Title: Danio rerio atp1b1b Sodium/potassium-transporting ATPase subunit beta

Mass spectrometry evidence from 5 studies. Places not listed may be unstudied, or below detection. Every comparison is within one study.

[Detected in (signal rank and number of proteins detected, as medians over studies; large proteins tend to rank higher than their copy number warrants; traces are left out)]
* medulla oblongata; #72 of 580 (1 study)
* tectum and habenula; #120 of 720 (1 study)
* atrium; #520 of 5300 (1 study)
* ventricle; #550 of 5000 (1 study)
* telencephalon; #280 of 700 (1 study)
* larval trunk; #1300 of 5700 (1 study)
* larva; #1500 of 6000 (1 study)

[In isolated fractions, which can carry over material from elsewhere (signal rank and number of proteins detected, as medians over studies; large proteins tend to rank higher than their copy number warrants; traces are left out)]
* brain, myelin; #50 of 480 (1 study)